## Pseudomonas aeruginosa Solute-binding protein family 3/N-terminal domain-containing protein (PA3313) [Q9HYT1]

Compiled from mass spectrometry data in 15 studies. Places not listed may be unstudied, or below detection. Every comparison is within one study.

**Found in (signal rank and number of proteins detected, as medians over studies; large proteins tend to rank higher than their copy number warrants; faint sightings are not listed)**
  cultured cells (Pseudomonas aeruginosa with Pseudomonas phage WCHPA-P1)	#470 of 3400 (1 study)
  cultured cells	#500 of 2800 (9 studies, middle half 240 to 580)
  cultured cells (Pseudomonas aeruginosa with Pseudomonas phage phiKZ)	#700 of 3000 (2 studies, 500 to 900)
  intracellular in epithelial cells (Pseudomonas aeruginosa with Homo sapiens)	#1100 of 4200 (1 study)

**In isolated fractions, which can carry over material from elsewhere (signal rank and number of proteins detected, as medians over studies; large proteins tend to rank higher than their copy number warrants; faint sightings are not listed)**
  cultured cells, culture medium	#74 of 520 (2 studies, 19 to 130)
  cultured cells, cell surface	#180 of 930 (1 study)
  cultured cells, soluble fraction	#300 of 2200 (1 study)

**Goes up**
  hydrogen peroxide (2 h) vs untreated 2 h control — Pseudomonas aeruginosa clinical isolate LESB58 grown in cation-adjusted Mueller-Hinton broth — 2.2x (n=4)

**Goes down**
  aztreonam (4 h) vs untreated 4 h control — Pseudomonas aeruginosa clinical isolate LESB58 grown in cation-adjusted Mueller-Hinton broth — 6.4x (n=4)
  carbenicillin (4 h) vs untreated 4 h control — Pseudomonas aeruginosa clinical isolate LESB58 grown in cation-adjusted Mueller-Hinton broth — 10x (n=4)
  piperacillin (4 h) vs untreated 4 h control — Pseudomonas aeruginosa clinical isolate LESB58 grown in cation-adjusted Mueller-Hinton broth — 9.4x (n=4)